# Danio rerio u2af1 (Splicing factor U2AF 35 kDa subunit)

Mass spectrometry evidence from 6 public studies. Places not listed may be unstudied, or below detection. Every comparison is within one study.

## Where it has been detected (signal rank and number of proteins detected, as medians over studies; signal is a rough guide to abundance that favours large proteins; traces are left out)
- endothelial cells — rank 280 of 2000 (1 study)
- PAC2 cells — rank 1100 of 6400 (1 study)
- larva — rank 1300 of 6000 (1 study)
- larval trunk — rank 2000 of 5700 (1 study)
- ventricle — rank 2200 of 5000 (1 study)
- liver — rank 2300 of 5200 (1 study)
- atrium — rank 2500 of 5300 (1 study)